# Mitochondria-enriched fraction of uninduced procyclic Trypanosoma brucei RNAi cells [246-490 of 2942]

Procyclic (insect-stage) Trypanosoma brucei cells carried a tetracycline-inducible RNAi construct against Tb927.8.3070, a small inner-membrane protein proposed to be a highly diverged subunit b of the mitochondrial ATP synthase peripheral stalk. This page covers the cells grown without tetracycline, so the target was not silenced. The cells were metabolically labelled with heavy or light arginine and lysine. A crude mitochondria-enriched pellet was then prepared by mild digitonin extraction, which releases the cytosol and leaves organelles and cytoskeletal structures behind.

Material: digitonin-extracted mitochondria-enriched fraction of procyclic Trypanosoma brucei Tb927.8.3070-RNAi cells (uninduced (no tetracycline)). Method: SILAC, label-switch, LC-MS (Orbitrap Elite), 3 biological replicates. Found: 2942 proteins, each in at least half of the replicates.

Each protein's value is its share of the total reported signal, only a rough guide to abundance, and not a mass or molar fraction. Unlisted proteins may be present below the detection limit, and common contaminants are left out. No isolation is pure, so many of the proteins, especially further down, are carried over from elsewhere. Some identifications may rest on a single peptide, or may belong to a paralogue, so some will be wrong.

rank,gene or accession,name,abundance (%)
246,Tb927.7.990,"chaperone protein DNAj, putative",0.056
247,Tb927.10.5010,"Mitochondrial elongation factor G, putative",0.056
248,Tb927.7.2640,"hypothetical protein, conserved",0.056
249,Tb927.10.8980,"hypothetical protein, conserved",0.056
250,Tb927.5.4420,"nucleolar RNA helicase II, putative,nucleolar RNA helicase Gu, putative",0.056
251,Tb927.7.4770,"cyclophilin-type peptidyl-prolyl cis-trans isomerase, putative (PPIase)",0.056
252,Tb927.4.1800,"ribosomal protein L3, mitochondrial, putative",0.056
253,Tb927.10.520,"hypothetical protein, conserved",0.056
254,Tb927.5.520,"stomatin-like protein, putative",0.055
255,Tb927.10.470,"choline dehydrogenase, putative",0.055
256,Tb927.10.510,"hypothetical protein, conserved",0.055
257,Tb927.4.4490,"multidrug resistance protein E,p-glycoprotein (MRPE)",0.055
258,Tb927.11.880,"cyclophilin a,cyclophilin type peptidyl-prolyl cis-trans isomerase (CYPA)",0.054
259,Tb927.9.6920,"hypothetical protein, conserved",0.053
260,Tb927.6.4140,"paraflagellar rod component, putative (PFC4)",0.053
261,Tb927.4.590,"hypothetical protein, conserved",0.052
262,Tb927.9.11220,"hypothetical protein, conserved",0.052
263,Tb927.10.8430,"40S ribosomal protein S12, putative",0.052
264,Tb927.7.5680,"deoxyribose-phosphate aldolase, putative",0.052
265,Tb927.8.6240,STOP axonemal protein,0.052
266,Tb927.8.6030,"60S ribosomal protein L12, putative",0.051
267,Tb927.3.960,"protein transport protein Sec61 gamma subunit, putative",0.051
268,Tb927.11.6250,"hypothetical protein, conserved",0.051
269,Tb927.9.8950,"CAAX prenyl protease 1, putative,metallo- peptidase, Clan M- Family M48",0.051
270,Tb927.10.11220,procyclic form surface phosphoprotein (PSSA-2),0.05
271,Tb927.11.4320,"hypothetical protein, conserved",0.05
272,Tb927.11.6040,"hypothetical protein, conserved",0.05
273,Tb927.11.7560,predicted WD40 repeat protein,0.05
274,Tb927.8.1740,"hypothetical protein, conserved",0.05
275,Tb927.11.6460,"hypothetical protein, conserved",0.049
276,Tb927.9.5040,cAMP-specific phosphodiesterase (PDEB1),0.049
277,Tb927.7.3940,"mitochondrial carrier protein,adenine nucleotide mitochondrial translocator, putative (MCP16)",0.049
278,Tb927.2.3610,"hypothetical protein, conserved",0.049
279,Tb927.9.8880,actin A,0.048
280,Tb927.10.4240,"hypothetical protein, conserved",0.048
281,Tb927.11.4610,protein kinase A regulatory subunit (PKA-R),0.048
282,Tb927.11.16510,"hypothetical protein, conserved",0.048
283,Tb927.9.11410,unspecified product,0.047
284,Tb927.11.1540,"isovaleryl-coA dehydrogenase, putative",0.047
285,Tb927.8.6080,"hypothetical protein, conserved",0.047
286,Tb927.11.12230,"heat shock protein HslVU, ATPase subunit HslU, putative,ATP-dependent hsl protease ATP-binding subunit hslU, putative",0.047
287,Tb927.3.3130,"hypothetical protein, conserved",0.047
288,Tb927.7.280,"cyclophilin-type peptidyl-prolyl cis-trans isomerase, putative (PPIase)",0.046
289,Tb927.10.4850,"hypothetical protein, conserved",0.046
290,Tb11.0840,Uncharacterized protein,0.046
291,Tb927.11.14880,"paraflagellar rod component, putative (PFC9)",0.046
292,Tb927.6.4980,40S ribosomal protein S14 (RPS14),0.045
293,Tb927.11.11010,"hypothetical protein, conserved",0.044
294,Tb927.7.6260,"hypothetical protein, conserved",0.044
295,Tb927.3.5370,"hypothetical protein, conserved",0.044
296,Tb927.11.13190,"elongation factor 1 gamma, putative",0.044
297,Tb927.6.3050,"aldehyde dehydrogenase family, putative",0.044
298,Tb927.11.5600,"hypothetical protein, conserved",0.044
299,Tb927.10.10390,trypanothione reductase,0.044
300,Tb927.9.5690,"60S acidic ribosomal protein, putative",0.043
301,Tb927.10.9830,"hypothetical protein, conserved",0.043
302,Tb927.4.1020,"serine-palmitoyl-CoA transferase, putative",0.043
303,Tb927.11.2500,"carboxypeptidase, putative,metallo-peptidase, Clan MA(E) Family M32",0.043
304,Tb927.10.6070,"universal minicircle sequence binding protein (UMSBP), putative,predicted zinc finger protein",0.043
305,Tb927.10.1100,"60S ribosomal protein L9, putative",0.043
306,Tb927.8.1890,"cytochrome c1, heme protein, mitochondrial precursor",0.043
307,Tb10.v4.0109,"variant surface glycoprotein (VSG, pseudogene), putative,chrX additional, unordered contig",0.043
308,Tb927.1.3830,"glucose-6-phosphate isomerase, glycosomal (PGI)",0.043
309,Tb927.8.3380,"electron transfer protein, putative",0.042
310,Tb927.8.5460,"flagellar calcium-binding protein,44 kDa calflagin,44 kDa calcimedin (Tb-44)",0.042
311,Tb927.10.5760,"adenylate kinase, putative",0.042
312,ELO1,Fatty acid elongase 1,0.042
313,Tb927.6.4130,"hypothetical protein, conserved",0.042
314,Tb927.11.14090,"hypothetical protein, conserved",0.042
315,Tb927.11.10510,"ubiquinone biosynthesis methyltransferase, putative",0.042
316,Tb927.3.4920,"LETM1 and EF-hand domain-containing protein 1, putative",0.041
317,Tb927.10.13630,"glucosidase, putative",0.041
318,Tb927.10.6640,"COP-coated vesicle membrane protein erv25 precursor, putative,ER--golgi transport protein erv25 precursor, putative",0.041
319,Tb927.2.5800,"sedoheptulose-1,7-bisphosphatase (SBPase)",0.041
320,Tb11.v5.0697,"aminopeptidase P1, putative",0.041
321,Tb927.9.15090,"cytosolic coat protein, putative",0.041
322,Tb927.11.540,"ABC transporter, putative (ABCB10)",0.041
323,Tb927.11.11980,"microtubule-associated protein,corset-associated protein 15 (CAP15)",0.041
324,Tb927.8.7040,"hypothetical protein, conserved",0.04
325,Tb927.6.3630,"sphingosine 1-phosphate lyase, putative (SPL)",0.04
326,Tb927.3.3790,"hypothetical protein, conserved",0.04
327,TB927.1.2100,"calpain-like cysteine peptidase, putative,cysteine peptidase, Clan CA, family C2, putative",0.04
328,Tb927.10.8020,"prolyl oligopeptidase, putative,serine peptidase clan SC, family S9A, putative (POP)",0.04
329,Tb927.4.1540,"hypothetical protein, conserved",0.04
330,Tb927.9.8990,"hypothetical protein, conserved",0.04
331,Tb927.11.14020,RNA-binding protein (NRBD2),0.04
332,Tb927.8.3750,"nucleolar protein, putative",0.04
333,Tb927.9.5320,"nucleolar RNA binding protein, putative",0.039
334,Tb927.11.13140,cytochrome oxidase subunit X (COXX),0.039
335,Tb927.8.6160,"40S ribosomal protein S8, putative",0.039
336,Tb927.10.600,"hypothetical protein, conserved",0.039
337,Tb927.11.1670,cysteine desulfurase,0.039
338,Tb927.11.6300,"40S ribosomal protein S5, putative",0.039
339,Tb927.2.3180,kinetoplast polyadenylation/uridylation factor 1 (PPR1),0.039
340,Tb927.9.11270,"T-complex protein 1, eta subunit, putative,t- complex protein 1 (eta subunit), putative (TCP-1-eta)",0.039
341,Tb927.10.660,"2-oxoisovalerate dehydrogenase alpha subunit, putative",0.039
342,Tb927.11.9710,"60S ribosomal protein L10a, putative (RPL10A)",0.038
343,Tb927.5.440,"trans-sialidase, putative",0.038
344,Tb927.10.4880,"hypothetical protein, conserved",0.038
345,Tb927.9.6130,"calmodulin, putative",0.038
346,Tb927.10.14510,"hypothetical protein, conserved",0.038
347,Tb927.11.5290,mitochondrial carrier protein (MCP9),0.038
348,Tb927.9.9290,Polyadenylate-binding protein 1 (Poly(A)-binding protein 1) (PABP 1) (PABP1),0.038
349,Tb927.9.12500,"hypothetical protein, conserved",0.038
350,Tb927.10.9890,"hypothetical protein, conserved",0.038
351,TB927.1.2670,flagellar protein PF16,0.038
352,Tb927.11.2750,"hypothetical protein, conserved",0.037
353,Tb927.9.9000,"isopentenyl-diphosphate delta-isomerase (type II), putative",0.037
354,Tb927.11.3600,"40S ribosomal protein S4, putative",0.037
355,Tb927.5.1160,"hypothetical protein, conserved",0.037
356,Tb927.10.15350,histone H3 variant (h3vaR),0.037
357,Tb927.10.14030,"hypothetical protein, conserved",0.037
358,Tb927.6.4500,"hypothetical protein, conserved",0.037
359,Tb11.v5.0394,"hypothetical protein, conserved",0.037
360,Tb927.5.2780,mitochondrial DNA polymerase beta,0.037
361,Tb927.8.7170,"inositol polyphosphate 1-phosphatase, putative",0.037
362,Tb927.7.2980,"hypothetical protein, conserved",0.037
363,Tb927.10.14150,"hypothetical protein, conserved",0.037
364,Tb927.7.2340,"40S ribosomal protein S15, putative",0.037
365,Tb927.2.4110,"mitochondrial processing peptidase alpha subunit, putative,metallo-peptidase, Clan ME, Family M16",0.037
366,Tb927.9.13740,"ADP-ribosylation factor, putative",0.036
367,Tb927.10.14710,"40S ribosomal protein S2, putative (RPS2)",0.036
368,Tb927.11.15130,"chaperone protein DNAj, putative,heat shock protein-like protein, putative",0.035
369,Tb927.5.1470,"NADH-cytochrome b5 reductase, putative (B5R)",0.035
370,Tb927.10.10830,,0.035
371,Tb927.2.2970,mitochondrial carrier protein (MCP13),0.035
372,Tb927.11.7540,"electron-transfer-flavoprotein, alpha polypeptide, putative",0.035
373,Tb927.8.4330,small GTP-binding protein Rab11 (RAB11),0.035
374,Tb927.4.1360,"hypothetical protein, conserved",0.035
375,Tb927.10.9970,"hypothetical protein, conserved",0.035
376,Tb927.8.650,"cation-transporting ATPase, putative",0.035
377,Tb927.1.720,phosphoglycerate kinase (PGKA),0.035
378,Tb927.2.2160,"paraflagellar rod component, putative (PFC11)",0.035
379,Tb927.11.9890,"signal recognition particle receptor alpha subunit, putative",0.034
380,Tb11.v5.0326,"retrotransposon hot spot (RHS) protein, putative",0.034
381,Tb927.4.2740,"hypothetical protein, conserved",0.034
382,Tb927.11.8870,"mitochondrial DEAD box protein,KREH1 (KREH1)",0.034
383,Tb927.8.2770,"insulin receptor,Ryanodine receptor",0.034
384,Tb927.10.1090,"40S ribosomal protein S23, putative (RPS23)",0.034
385,Tb927.8.8180,mitochondrial RNA binding complex 1 subunit (MRB8180),0.033
386,TB927.1.120,"retrotransposon hot spot protein 4 (RHS4), putative",0.033
387,Tb927.2.5660,"adenylate kinase, putative (ADKA)",0.033
388,Tb11.1220,IQ calmodulin-binding protein,0.033
389,Tb927.9.7110,unspecified product,0.033
390,Tb927.10.3570,,0.033
391,Tb927.10.7230,"hypothetical protein, conserved",0.033
392,Tb927.10.9190,"isoleucyl-tRNA synthetase, putative (IleRS)",0.032
393,Tb927.9.9860,"hypothetical protein, conserved",0.032
394,Tb927.7.5180,"60S ribosomal protein L23a, putative",0.032
395,Tb927.11.3490,"hypothetical protein, conserved",0.032
396,Tb927.8.1160,"vacuolar-type Ca2 -ATPase, putative",0.032
397,Tb927.11.14250,"T-complex protein 1, epsilon subunit, putative (TCP-1-epsilon)",0.032
398,Tb927.3.1410,cytochrome oxidase subunit VII (COXVII),0.032
399,Tb927.11.6230,"pretranslocation protein, alpha subunit, putative,SEC61-like (pretranslocation process) protein, putative",0.032
400,Tb927.10.7500,fibrillarin (NOP1),0.032
401,Tb927.3.5350,"hypothetical protein, conserved",0.032
402,Tb927.10.280,cytochrome oxidase subunit VI (COXVI),0.031
403,Tb927.9.5890,"solanesyl-diphosphate synthase, putative",0.031
404,TB927.1.4420,"ABC transporter, putative",0.031
405,Tb927.6.4320,"hypothetical protein, conserved",0.031
406,Tb927.3.3630,"elongation factor ts, putative (EF-TS)",0.031
407,Tb927.11.3730,"leucyl-tRNA synthetase, putative (LeuRS)",0.031
408,Tb927.8.1340,"60S ribosomal protein L7a, putative",0.031
409,Tb927.10.2970,"hypothetical protein, conserved",0.031
410,Tb927.11.15910,iron superoxide dismutase,0.03
411,Tb927.11.4450,ALBA-Domain Protein (ALBA2),0.03
412,Tb927.3.2490,"hypothetical protein, conserved",0.03
413,Tb927.6.2490,"hypothetical protein, conserved",0.03
414,Tb927.9.6070,"40S ribosomal protein S3, putative (RPS3)",0.03
415,Tb927.9.12510,"ATP-dependent DEAD/H RNA helicase, putative (DED1)",0.03
416,Tb927.11.3240,"T-complex protein 1, zeta subunit, putative (TCP-1-zeta)",0.03
417,Tb927.8.3690,isocitrate dehydrogenase,0.03
418,Tb927.6.720,"40S ribosomal protein L14, putative",0.03
419,Tb11.02.5420,"NADPH-cytochrome p450 reductase, putative",0.03
420,Tb927.11.15150,"1-acyl-sn-glycerol-3-phosphate acyltransferase, putative",0.03
421,Tb927.4.4910,"3,2-trans-enoyl-CoA isomerase, mitochondrial precursor, putative",0.03
422,Tb927.6.2010,"hypothetical protein, conserved",0.03
423,Tb927.11.12850,"oligopeptidase b,serine peptidase, clan SC, family S9A-like protein (OPB)",0.029
424,Tb927.11.980,Nucleoporin (TbNup158),0.029
425,TB927.1.3010,"mRNA processing protein, putative",0.029
426,Tb927.3.2670,"hypothetical protein, conserved",0.029
427,Tb927.10.4330,"2-oxoisovalerate dehydrogenase beta subunit, mitochondrial precursor, putative",0.029
428,Tb927.11.6590,"aminopeptidase, putative,metallo-peptidase, Clan MF, Family M17",0.029
429,Tb927.5.4020,hypothetical protein,0.029
430,Tb11.v5.0537,"polyubiquitin, putative",0.029
431,Tb927.7.1920,"paraflagellar rod component, putative (PFC5)",0.029
432,Tb927.8.8330,"calpain, putative,cysteine peptidase, putative",0.029
433,Tb927.5.1780,"hypothetical protein, conserved",0.029
434,Tb927.2.5160,"chaperone protein DNAj, putative",0.028
435,Tb927.11.180,"electron transfer flavoprotein, putative",0.028
436,Tb927.2.6070,mitochondrial RNA binding complex 1 subunit (MRB6070),0.028
437,Tb927.10.1730,"hypothetical protein, conserved",0.028
438,Tb927.10.1500,"methionyl-tRNA synthetase, putative (MetRS)",0.028
439,Tb927.10.5840,"translation elongation factor 1-beta, putative",0.028
440,Tb927.4.2530,"hypothetical protein, conserved",0.028
441,Tb927.2.4400,"hypothetical protein, conserved",0.028
442,REH2,RNA editing associated helicase 2,0.028
443,Tb927.10.14500,"hypothetical protein, conserved",0.028
444,Tb927.4.1080,"V-type ATPase, A subunit, putative",0.028
445,Tb927.9.9630,"hypothetical protein, conserved",0.028
446,Tb927.10.11930,beta-D-hydroxybutyrate dehydrogenase,0.028
447,Tb927.11.550,hypothetical protein SCD6.10,0.028
448,Tb927.9.8420,"60S ribosomal protein L10, putative,QM-like protein",0.027
449,Tb927.11.4300,"60S ribosomal protein L18, putative (RPL18)",0.027
450,Tb927.9.3990,"ribosomal protein S7, putative",0.027
451,Tb927.9.15210,"ribosomal protein L36, putative",0.027
452,Tb927.10.2190,"hypothetical protein, conserved",0.027
453,Tb927.7.2410,"hypothetical protein, conserved",0.027
454,Tb927.9.10400,"hypothetical protein, conserved",0.027
455,Tb927.10.5770,"valosin-containing protein homolog,Transitional endoplasmic reticulum ATPase, putative (VCP)",0.027
456,Tb927.7.5230,lanosterol synthase,0.027
457,Tb927.10.13510,"zinc metallopeptidase, putative",0.027
458,Tb927.9.4210,fatty acyl CoA synthetase 3 (ACS3),0.027
459,Tb927.5.1090,"threonyl-tRNA synthetase, putative",0.027
460,Tb927.11.9720,"40S ribosomal protein S27, putative",0.027
461,Tb927.3.3750,"paraflagellar rod component, putative (PFC7)",0.027
462,Tb927.11.4780,"pyruvate dehydrogenase (lipoamide) kinase, putative",0.026
463,Tb927.7.3410,"centrin, putative",0.026
464,Tb927.7.2710,"NADH-cytochrome b5 reductase, putative",0.026
465,Tb927.5.2250,"hypothetical protein, conserved",0.026
466,Tb927.7.4070,"calpain-like cysteine peptidase, putative,cysteine peptidase, Clan CA, family C2, putative",0.026
467,Tb927.5.3090,"hypothetical protein, conserved",0.026
468,Tb927.11.4480,"radial spoke protein RSP4/6, putative",0.026
469,Tb927.11.13740,"receptor-type adenylate cyclase GRESAG 4, putative",0.026
470,Tb927.11.15230,"cytosolic coat protein, putative",0.026
471,Tb927.7.2390,"hypothetical protein, conserved",0.026
472,TB927.1.1000,developmentally regulated phosphoprotein,0.026
473,Tb927.9.2320,"hypothetical protein, conserved",0.026
474,Tb927.7.5700,"hypothetical protein, conserved",0.025
475,Tb927.7.3960,"50S ribosomal protein L16, putative",0.025
476,Tb927.10.2550,malate dehydrogenase-related,0.025
477,Tb927.8.560,"hypothetical protein, conserved",0.025
478,Tb927.5.960,"hypothetical protein, conserved",0.025
479,Tb927.8.1440,"maoC-like dehydratase, putative",0.025
480,Tb927.9.13990,"RNA-binding protein, putative (DRBD2)",0.025
481,Tb927.2.4240,"GTP binding protein, putative",0.025
482,Tb927.5.3110,"hypothetical protein, conserved",0.025
483,Tb927.10.12890,"bifunctional aminoacyl-tRNA synthetase, putative",0.025
484,Tb927.11.1270,"hypothetical protein, conserved",0.025
485,Tb927.9.8740,RNA-binding protein (DRBD3),0.025
486,Tb927.3.4030,"hypothetical protein, conserved",0.025
487,Tb927.11.9400,"hypothetical protein, conserved",0.025
488,Tb927.11.1900,"T-complex protein 1, beta subunit, putative",0.024
489,Tb927.7.640,"hypothetical protein, conserved",0.024
490,Tb927.11.14130,"ribosomal protein L18, putative",0.024